== TMOD2 – Tropomodulin 2 in Bos taurus [E1BC32] ==

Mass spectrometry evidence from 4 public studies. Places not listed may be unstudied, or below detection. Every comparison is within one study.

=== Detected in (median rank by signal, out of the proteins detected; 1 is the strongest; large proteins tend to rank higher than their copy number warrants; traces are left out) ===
cerebral cortex	no. 500 of 1200 (1 study)
testis	no. 980 of 4400 (1 study)
arcuate nucleus	no. 1200 of 4300 (1 study)
anterior pituitary	no. 2400 of 3800 (1 study)